# Uncharacterized protein (CELE_ZC449.8) in Caenorhabditis elegans [G4SLU9]

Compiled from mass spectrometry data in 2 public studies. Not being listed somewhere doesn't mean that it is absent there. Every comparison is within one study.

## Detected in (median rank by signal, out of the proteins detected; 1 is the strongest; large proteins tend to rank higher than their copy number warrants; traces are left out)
whole organism [#3000 of 4500 (1 study)]

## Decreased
ncl-1 RNAi vs control RNAi at adult day 2, in whole adult Caenorhabditis elegans worms fed E. coli HT115: 1.7-fold (n=5)
adult day 12 vs adult day 2, both control RNAi, in whole adult Caenorhabditis elegans worms fed E. coli HT115: 8.5-fold (n=5)